**ACIN1 SAP domain-containing protein, Gallus gallus**

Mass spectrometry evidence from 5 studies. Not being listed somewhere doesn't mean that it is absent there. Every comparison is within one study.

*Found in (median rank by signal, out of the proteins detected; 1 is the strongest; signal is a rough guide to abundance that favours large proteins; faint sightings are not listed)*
  brain  rank 1200 of 6300 (1 study)
  DT40 cells  rank 1100 of 4100 (1 study)
  liver  rank 1800 of 5300 (1 study)
  embryonic fibroblasts  rank 1500 of 2300 (1 study)

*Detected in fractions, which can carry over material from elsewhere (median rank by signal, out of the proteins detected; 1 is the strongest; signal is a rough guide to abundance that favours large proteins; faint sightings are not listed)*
  DT40 cells, chromatin  rank 84 of 4200 (1 study)
  cultured cells, chromosome scaffold  rank 87 of 300 (1 study)